## Gallus gallus DENND4C – Uncharacterized protein [F1NQ24]

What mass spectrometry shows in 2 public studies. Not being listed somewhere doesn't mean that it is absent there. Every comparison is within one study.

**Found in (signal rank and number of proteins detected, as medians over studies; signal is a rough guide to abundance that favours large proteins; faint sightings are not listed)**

bursa of Fabricius (Gallus gallus with Reticuloendotheliosis virus) | rank 3500 of 5600 (1 study)

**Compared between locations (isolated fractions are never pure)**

Gallus gallus embryo cells; migrasomes (collagen) vs cell body: 1.5-fold lower (n=3)
Gallus gallus embryo cells; migrasomes (trypsin) vs cell body: 1.4-fold lower (n=2)